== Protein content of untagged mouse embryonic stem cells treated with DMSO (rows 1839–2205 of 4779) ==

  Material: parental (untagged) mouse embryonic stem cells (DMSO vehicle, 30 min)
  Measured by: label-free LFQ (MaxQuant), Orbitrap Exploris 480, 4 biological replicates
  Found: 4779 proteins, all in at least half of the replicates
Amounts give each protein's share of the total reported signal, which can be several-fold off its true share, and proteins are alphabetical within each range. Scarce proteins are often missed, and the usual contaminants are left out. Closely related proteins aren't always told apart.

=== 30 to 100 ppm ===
Symbol,Description
Aacs,Acetoacetyl-CoA synthetase
Aatf,Protein AATF
Acot8,Acyl-coenzyme A thioesterase 8
Acsl3,Fatty acid CoA ligase Acsl3
Add1,Alpha-adducin
Adk,Adenosine kinase
Afdn,Afadin
Afg3l2,Mitochondrial inner membrane m-AAA protease component AFG3L2
Agps,"Alkyldihydroxyacetonephosphate synthase, peroxisomal"
Ap1s1,AP-1 complex subunit sigma-1A
Ap3b1,AP-3 complex subunit beta-1
Ap3d1,AP-3 complex subunit delta-1
Arfgap1,ADP-ribosylation factor GTPase-activating protein 1
Arhgap17,Rho GTPase-activating protein 17
Arhgap5,Rho GTPase-activating protein 5
Arhgef1,Rho guanine nucleotide exchange factor 1
Arid3a,AT-rich interactive domain-containing protein 3A
Arih1,E3 ubiquitin-protein ligase ARIH1
Arih2,E3 ubiquitin-protein ligase ARIH2
Arl3,ADP-ribosylation factor-like protein 3
Armt1,Damage-control phosphatase ARMT1
Asf1a,Histone chaperone ASF1A
Atp6v1d,V-type proton ATPase subunit D
Basp1,Brain acid soluble protein 1
Bckdha,"2-oxoisovalerate dehydrogenase subunit alpha, mitochondrial"
Brd2,Bromodomain-containing protein 2
Bub1b,Mitotic checkpoint serine/threonine-protein kinase BUB1 beta
Camk2g,Calcium/calmodulin-dependent protein kinase type II subunit gamma
Capns1,Calpain small subunit 1
Cbfb,Core-binding factor subunit beta
Cbs,Cystathionine beta-synthase
Ccar2,Cell cycle and apoptosis regulator protein 2
Ccdc12,Coiled-coil domain-containing protein 12
Ccdc18,Coiled-coil domain-containing protein 18
Ccdc25,Coiled-coil domain-containing protein 25
Ccdc6,Coiled-coil domain-containing protein 6
Ccdc93,Coiled-coil domain-containing protein 93
Ccnh,Cyclin-H
Ccz1,Vacuolar fusion protein CCZ1 homolog
Cd63,CD63 antigen
Cdc34,Ubiquitin-conjugating enzyme E2 R1
Cdc45,Cell division control protein 45 homolog
Cdca8,Borealin
Cdk9,Cyclin-dependent kinase 9
Cenpe,Centromere-associated protein E
Cenph,Centromere protein H
Cers2,Ceramide synthase 2
Clpb,Mitochondrial disaggregase
Clptm1,Putative lipid scramblase CLPTM1
Cnot10,CCR4-NOT transcription complex subunit 10
Cnot9,CCR4-NOT transcription complex subunit 9
Cope,Coatomer subunit epsilon
Cops7b,COP9 signalosome complex subunit 7b
Cox7c,"Cytochrome c oxidase subunit 7C, mitochondrial"
Cpne1,Copine-1
Cpne3,Copine-3
Creld2,Protein disulfide isomerase Creld2
Crk,Adapter molecule crk
Crkl,Crk-like protein
Cstf2t,Cleavage stimulation factor subunit 2 tau variant
Ctdp1,RNA polymerase II subunit A C-terminal domain phosphatase
Ctr9,RNA polymerase-associated protein CTR9 homolog
Cul5,Cullin-5
Cwc22,Pre-mRNA-splicing factor CWC22 homolog
Cyb5r1,NADH-cytochrome b5 reductase 1
Czib,CXXC motif containing zinc binding protein
Dad1,Dolichyl-diphosphooligosaccharide--protein glycosyltransferase subunit DAD1
Dap3,Small ribosomal subunit protein mS29
Dcaf7,DDB1- and CUL4-associated factor 7
Ddah1,"N(G),N(G)-dimethylarginine dimethylaminohydrolase 1"
Ddx10,Probable ATP-dependent RNA helicase DDX10
Ddx24,ATP-dependent RNA helicase DDX24
Ddx54,ATP-dependent RNA helicase DDX54
Denr,Density-regulated protein
Dhcr7,7-dehydrocholesterol reductase
Dhodh,"Dihydroorotate dehydrogenase (quinone), mitochondrial"
Dhps,Deoxyhypusine synthase
Dhx32,Putative pre-mRNA-splicing factor ATP-dependent RNA helicase DHX32
Dmtn,Dematin
Dnaaf10,Dynein axonemal assembly factor 10
Dnaja3,"DnaJ homolog subfamily A member 3, mitochondrial"
Dnajb1,DnaJ homolog subfamily B member 1
Dnajc19,Mitochondrial import inner membrane translocase subunit TIM14
Dppa4,Developmental pluripotency-associated protein 4
DSCC1,Sister chromatid cohesion protein DCC1
Dsp,Desmoplakin
Ebp,"3-beta-hydroxysteroid-Delta(8),Delta(7)-isomerase"
Echdc2,"Enoyl-CoA hydratase domain-containing protein 2, mitochondrial"
Efhd2,EF-hand domain-containing protein D2
Eif2s3y,"Eukaryotic translation initiation factor 2 subunit 3, Y-linked"
Eif4e2,Eukaryotic translation initiation factor 4E type 2
Elavl2/Elavl4,ELAV-like protein 2
Elp4,Elongator complex protein 4
Enoph1,Enolase-phosphatase E1
Eps15l1,Epidermal growth factor receptor substrate 15-like 1
Ergic1,Endoplasmic reticulum-Golgi intermediate compartment protein 1
Ero1a,ERO1-like protein alpha
Erp29,Endoplasmic reticulum resident protein 29
Exosc1,Exosome complex component CSL4
Exosc4,Exosome complex component RRP41
Exosc6,Exosome complex component MTR3
Exosc7,Exosome complex exonuclease RRP42
Fads2,Acyl-CoA 6-desaturase
Fam162a,Protein FAM162A
Fam98a,Protein FAM98A
Fam98b,Protein FAM98B
Fanci,Fanconi anemia group I protein homolog
Fbxo15,F-box only protein 15
Foxp4,Forkhead box protein P4
Frmd8,FERM domain-containing protein 8
Fxr2,RNA-binding protein FXR2
Gabpa,GA-binding protein alpha chain
Gdi1,Rab GDP dissociation inhibitor alpha
Get4,Golgi to ER traffic protein 4 homolog
Gfer,FAD-linked sulfhydryl oxidase ALR
Gfus,GDP-L-fucose synthase
Gnai3,Guanine nucleotide-binding protein G(i) subunit alpha-3
Gnl2,Nucleolar GTP-binding protein 2
Golm1,Golgi membrane protein 1
Gpn1,GPN-loop GTPase 1
Grsf1,G-rich sequence factor 1
Gtf2b,Transcription initiation factor IIB
Gtf2e1,General transcription factor IIE subunit 1
Gtf2e2,General transcription factor IIE subunit 2
Gtpbp1,GTP-binding protein 1
Hacd2,Very-long-chain (3R)-3-hydroxyacyl-CoA dehydratase 2
Hadhb,"Trifunctional enzyme subunit beta, mitochondrial"
Hdac6,Protein deacetylase HDAC6
Heatr3,HEAT repeat-containing protein 3
Herc4,Probable E3 ubiquitin-protein ligase HERC4
Hibch,"3-hydroxyisobutyryl-CoA hydrolase, mitochondrial"
Hs1bp3,HCLS1-binding protein 3
Iars2,"Isoleucine--tRNA ligase, mitochondrial"
Ilkap,Integrin-linked kinase-associated serine/threonine phosphatase 2C
Incenp,Inner centromere protein
Ints1,Integrator complex subunit 1
Ints3,Integrator complex subunit 3
Ipo4,Importin-4
Irf2bpl,Probable E3 ubiquitin-protein ligase IRF2BPL
Isy1,Pre-mRNA-splicing factor ISY1 homolog
Itgb1,Integrin beta-1
Jam2,Junctional adhesion molecule B
Jpt1,Jupiter microtubule associated homolog 1
Kansl1,KAT8 regulatory NSL complex subunit 1
Kdm3b,Lysine-specific demethylase 3B
Kif20a,Kinesin-like protein KIF20A
Kif20b,Kinesin-like protein KIF20B
Kif23,Kinesin-like protein KIF23
Kmt2a,Histone-lysine N-methyltransferase 2A
Krr1,KRR1 small subunit processome component homolog
Lama1,Laminin subunit alpha-1
Llgl2,LLGL scribble cell polarity complex component 2
Llph,Protein LLP homolog
Lmna,Prelamin-A/C
LRWD1,Leucine-rich repeat and WD repeat-containing protein 1
Lsg1,Large subunit GTPase 1 homolog
Lypla2,Acyl-protein thioesterase 2
Macroh2a2,Core histone macro-H2A.2
Mad1l1,Mitotic spindle assembly checkpoint protein MAD1
Maoa,Amine oxidase [flavin-containing] A
Marchf5,E3 ubiquitin-protein ligase MARCHF5
Mettl16,RNA N(6)-adenosine-methyltransferase METTL16
Mfsd10,Major facilitator superfamily domain-containing protein 10
Mlf2,Myeloid leukemia factor 2
Mms19,MMS19 nucleotide excision repair protein homolog
Morf4l1,Mortality factor 4-like protein 1
Mphosph10,U3 small nucleolar ribonucleoprotein protein MPP10
Mpst,3-mercaptopyruvate sulfurtransferase
Mri1,Methylthioribose-1-phosphate isomerase
Mrpl12,Large ribosomal subunit protein bL12m
Mrpl15,Large ribosomal subunit protein uL15m
Mrps26,Small ribosomal subunit protein mS26
Mrps31,Small ribosomal subunit protein mS31
Msi1,RNA-binding protein Musashi homolog 1
Mta3,Metastasis-associated protein MTA3
Mvp,Major vault protein
Myo1c,Unconventional myosin-Ic
Naa35,"N-alpha-acetyltransferase 35, NatC auxiliary subunit"
Nacc1,Nucleus accumbens-associated protein 1
Napg,Gamma-soluble NSF attachment protein
Ncln,BOS complex subunit NCLN
Ncoa5,Nuclear receptor coactivator 5
Ndufa5,NADH dehydrogenase [ubiquinone] 1 alpha subcomplex subunit 5
Ndufa6,NADH dehydrogenase [ubiquinone] 1 alpha subcomplex subunit 6
Ndufa9,"NADH dehydrogenase [ubiquinone] 1 alpha subcomplex subunit 9, mitochondrial"
Ndufs1,"NADH-ubiquinone oxidoreductase 75 kDa subunit, mitochondrial"
Nemf,Ribosome quality control complex subunit NEMF
Niban2,Protein Niban 2
Nif3l1,NIF3-like protein 1
Nit2,Omega-amidase NIT2
Nmd3,60S ribosomal export protein NMD3
Nol8,Nucleolar protein 8
Nop53,Ribosome biogenesis protein NOP53
Nsd1,"Histone-lysine N-methyltransferase, H3 lysine-36 specific"
Nt5c3b,7-methylguanosine phosphate-specific 5'-nucleotidase
Nudcd1,NudC domain-containing protein 1
Nudt2,Bis(5'-nucleosyl)-tetraphosphatase [asymmetrical]
Nudt4,Diphosphoinositol polyphosphate phosphohydrolase 2
Nup188,Nucleoporin NUP188
Oga,Protein O-GlcNAcase
Opa1,"Dynamin-like GTPase OPA1, mitochondrial"
Orc3,Origin recognition complex subunit 3
Osgep,tRNA N6-adenosine threonylcarbamoyltransferase
Ostf1,Osteoclast-stimulating factor 1
Otud4,OTU domain-containing protein 4
Paf1,RNA polymerase II-associated factor 1 homolog
Paip1,Polyadenylate-binding protein-interacting protein 1
Pakap,PALM2-AKAP2 fusion protein
Parp2,Poly [ADP-ribose] polymerase 2
Pawr,PRKC apoptosis WT1 regulator protein
Pbk,Lymphokine-activated killer T-cell-originated protein kinase
Pcm1,Pericentriolar material 1 protein
Pcmt1,Protein-L-isoaspartate(D-aspartate) O-methyltransferase
Pcnt,Pericentrin
Pcyox1,Prenylcysteine oxidase 1
Pdcd10,Programmed cell death protein 10
Pdcl3,Phosducin-like protein 3
Pdia5,Protein disulfide-isomerase A5
Pdlim5,PDZ and LIM domain protein 5
Pds5b,Sister chromatid cohesion protein PDS5 homolog B
Pex14,Peroxisomal membrane protein PEX14
Pfdn1,Prefoldin subunit 1
Pfdn5,Prefoldin subunit 5
Pfdn6,Prefoldin subunit 6
Plod2,"Procollagen-lysine,2-oxoglutarate 5-dioxygenase 2"
Pls3,Plastin-3
Pmpca,Mitochondrial-processing peptidase subunit alpha
Poglut1,Protein O-glucosyltransferase 1
Poldip2,Polymerase delta-interacting protein 2
Polr1b,DNA-directed RNA polymerase I subunit RPA2
Polr1e,DNA-directed RNA polymerase I subunit RPA49
Polr1g,DNA-directed RNA polymerase I subunit RPA34
Ppa2,"Inorganic pyrophosphatase 2, mitochondrial"
Ppcs,Phosphopantothenate--cysteine ligase
Ppig,Peptidyl-prolyl cis-trans isomerase G
Ppp1r10,Serine/threonine-protein phosphatase 1 regulatory subunit 10
Ppp1r14b,Protein phosphatase 1 regulatory subunit 14B
Ppp1r8,Nuclear inhibitor of protein phosphatase 1
Ppp2r1b,Serine/threonine-protein phosphatase 2A 65 kDa regulatory subunit A beta isoform
Ppp2r2d,Serine/threonine-protein phosphatase 2A 55 kDa regulatory subunit B delta isoform
Ppp3ca,Protein phosphatase 3 catalytic subunit alpha
Ppp6r3,Serine/threonine-protein phosphatase 6 regulatory subunit 3
Pqbp1,Polyglutamine-binding protein 1
Prc1,Protein regulator of cytokinesis 1
Prim2,DNA primase large subunit
Prkar2a,cAMP-dependent protein kinase type II-alpha regulatory subunit
Prkci,Protein kinase C iota type
Prp4k,Serine/threonine-protein kinase PRP4 homolog
Prpf38b,Pre-mRNA-splicing factor 38B
Prpsap1,Phosphoribosyl pyrophosphate synthase-associated protein 1
Psmd10,26S proteasome non-ATPase regulatory subunit 10
Ptgfrn,Prostaglandin F2 receptor negative regulator
Ptpn23,Tyrosine-protein phosphatase non-receptor type 23
Pycr1,"Pyrroline-5-carboxylate reductase 1, mitochondrial"
Qrich1,Transcriptional regulator QRICH1
Rab5b,Ras-related protein Rab-5B
Rab9a,Ras-related protein Rab-9A
Racgap1,Rac GTPase-activating protein 1
Rad23a,UV excision repair protein RAD23 homolog A
Rad50,DNA repair protein RAD50
Rbbp5,Retinoblastoma-binding protein 5
Rbm15,RNA-binding protein 15
Rbm27,RNA-binding protein 27
Rbm28,RNA-binding protein 28
Rcl1,RNA 3'-terminal phosphate cyclase-like protein
Rfc1,Replication factor C subunit 1
Rnf17,RING finger protein 17
Rnf213,E3 ubiquitin-protein ligase RNF213
Rnf40,E3 ubiquitin-protein ligase BRE1B
Rpap1,RNA polymerase II-associated protein 1
Rpp40,Ribonuclease P protein subunit p40
Rras2,Ras-related protein R-Ras2
Rrp15,RRP15-like protein
Rsl24d1,Probable ribosome biogenesis protein RLP24
Rybp,RING1 and YY1-binding protein
S100a13,Protein S100-A13
Scaf4,SR-related and CTD-associated factor 4
Scaf8,SR-related and CTD-associated factor 8
Scp2,Sterol carrier protein 2
Sec11a,Signal peptidase complex catalytic subunit SEC11A
Seh1l,Nucleoporin SEH1
Shroom3,Protein Shroom3
Sirt1,NAD-dependent protein deacetylase sirtuin-1
Skt,Sickle tail protein
Slc25a20,Mitochondrial carnitine/acylcarnitine carrier protein
Slc39a7,Zinc transporter SLC39A7
Slc7a1,High affinity cationic amino acid transporter 1
Sltm,SAFB-like transcription modulator
Smad2,Mothers against decapentaplegic homolog 2
Smg6,Telomerase-binding protein EST1A
Sms,Spermine synthase
Snx1,Sorting nexin-1
Sp3,Transcription factor Sp3
Spc25,Kinetochore protein Spc25
Spcs3,Signal peptidase complex subunit 3
Spin1,Spindlin-1
Sptlc2,Serine palmitoyltransferase 2
Srp14,Signal recognition particle 14 kDa protein
Srp9,Signal recognition particle 9 kDa protein
Srpra,Signal recognition particle receptor subunit alpha
Ssr4,Translocon-associated protein subunit delta
Stag1,Cohesin subunit SA-1
Stk24,Serine/threonine-protein kinase 24
Stk38,Serine/threonine-protein kinase 38
Stt3b,Dolichyl-diphosphooligosaccharide--protein glycosyltransferase subunit STT3B
Sumf2,Inactive C-alpha-formylglycine-generating enzyme 2
Sumo3,Small ubiquitin-related modifier 3
Sun1,SUN domain-containing protein 1
Supt6h,Transcription elongation factor SPT6
Swap70,Switch-associated protein 70
Swi5,DNA repair protein SWI5 homolog
Sympk,Symplekin
Taf7,Transcription initiation factor TFIID subunit 7
Tasor,Protein TASOR
Tbl2,Transducin beta-like protein 2
Terf1,Telomeric repeat-binding factor 1
Tet1,Methylcytosine dioxygenase TET1
Tfam,"Transcription factor A, mitochondrial"
Tfcp2l1,Transcription factor CP2-like protein 1
Thoc7,THO complex subunit 7 homolog
Thumpd3,tRNA (guanine(6)-N(2))-methyltransferase THUMP3
Timm8b,Mitochondrial import inner membrane translocase subunit Tim8 B
Tipin,TIMELESS-interacting protein
Tle4,Transducin-like enhancer protein 4
Tmco1,Calcium load-activated calcium channel
Tmem41b,Transmembrane protein 41B
Tmx3,Protein disulfide-isomerase TMX3
Top3b,DNA topoisomerase 3-beta-1
Tpm1,Tropomyosin alpha-1 chain
Tpmt,Thiopurine S-methyltransferase
Tpx2,Targeting protein for Xklp2
Trip10,Cdc42-interacting protein 4
Trmt1,tRNA (guanine(26)-N(2))-dimethyltransferase
Ttc27,Tetratricopeptide repeat protein 27
Tubb6,Tubulin beta-6 chain
Tut4,Terminal uridylyltransferase 4
Txndc9,Thioredoxin domain-containing protein 9
Txnl4a,Thioredoxin-like protein 4A
Uaca,Uveal autoantigen with coiled-coil domains and ankyrin repeats
Ube3a,Ubiquitin-protein ligase E3A
Ube4b,Ubiquitin conjugation factor E4 B
Ubr3,E3 ubiquitin-protein ligase UBR3
Ubr5,E3 ubiquitin-protein ligase UBR5
Ugdh,UDP-glucose 6-dehydrogenase
Urod,Uroporphyrinogen decarboxylase
Usp10,Ubiquitin carboxyl-terminal hydrolase 10
Usp15,Ubiquitin carboxyl-terminal hydrolase 15
Usp28,Ubiquitin carboxyl-terminal hydrolase 28
Usp39,Ubiquitin carboxyl-terminal hydrolase 39
Utf1,Undifferentiated embryonic cell transcription factor 1
Vta1,Vacuolar protein sorting-associated protein VTA1 homolog
Wdr26,WD repeat-containing protein 26
Wdr33,pre-mRNA 3' end processing protein WDR33
Wdr46,WD repeat-containing protein 46
Wdr74,WD repeat-containing protein 74
Wdr82,WD repeat-containing protein 82
Wdtc1,WD and tetratricopeptide repeats protein 1
Wnk1,Serine/threonine-protein kinase WNK1
Xpo4,Exportin-4
Xpot,Exportin-T
Ykt6,Synaptobrevin homolog YKT6
Yy1,Transcriptional repressor protein YY1
Zcchc8,Zinc finger CCHC domain-containing protein 8
Zfpl1,Zinc finger protein-like 1
Zmym4,Zinc finger MYM-type protein 4
Znf106,Zinc finger protein 106
Zwilch,Protein zwilch homolog